## Large ribosomal subunit protein uL6 (RPL9), Bos taurus

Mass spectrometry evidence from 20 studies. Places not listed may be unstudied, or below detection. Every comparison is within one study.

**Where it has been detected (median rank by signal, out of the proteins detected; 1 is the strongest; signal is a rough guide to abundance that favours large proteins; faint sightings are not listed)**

soft palate epithelial cells (Bos taurus with Foot-and-mouth disease virus); rank 100 of 2400 (1 study)
blastocyst; rank 260 of 2000 (1 study)
endometrial epithelial cells; rank 270 of 1700 (1 study)
anterior pituitary; rank 600 of 3800 (1 study)
rumen epithelium; rank 540 of 3000 (1 study)
MDBK cells; rank 570 of 3100 (1 study)
corpus luteum; rank 430 of 1700 (1 study)
8-12 cell embryo; rank 440 of 1600 (1 study)
MDBK cells (Bos taurus with Caprine alphaherpesvirus 1); rank 620 of 3100 (1 study)
granulosa cells; rank 720 of 4100 (1 study)
myoblasts; rank 850 of 4800 (1 study)
4-6 cell embryo; rank 520 of 1600 (1 study)
submandibular gland; rank 730 of 3100 (1 study)
embryo; rank 570 of 1700 (1 study)
milk somatic cells; rank 550 of 1500 (1 study)
kidney; rank 1200 of 5200 (1 study)
testis; rank 1100 of 4400 (1 study)
peripheral blood lymphocytes; rank 820 of 1900 (1 study)
arcuate nucleus; rank 1700 of 4300 (1 study)
cumulus cells; rank 1200 of 2100 (1 study)

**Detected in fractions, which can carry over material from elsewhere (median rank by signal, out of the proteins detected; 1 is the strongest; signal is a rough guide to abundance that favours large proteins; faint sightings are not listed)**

uterine fluid, extracellular vesicles; rank 440 of 2100 (1 study)
heart, mitochondria; rank 610 of 3500 (1 study)

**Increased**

blastocyst vs 8-12 cell stage [pools of 4 in vivo-developed embryos from Holstein donor cows]: 2.6-fold (n=4)

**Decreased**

estrous cycle day 8-12 vs day 5-7 [corpus luteum of German Fleckvieh dairy cows]: 1.9-fold (n=8)
conventional differentiation medium vs undifferentiated myoblasts in myoblast medium [primary bovine myoblast lines derived from skeletal muscle and expanded in culture]: 1.7-fold (n=2)

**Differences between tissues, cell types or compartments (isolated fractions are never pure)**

outer cortex region 1 vs outer cortex region 2 [insoluble fraction of lens cortex fiber cells from bovine lenses]: 2.8-fold higher (n=4)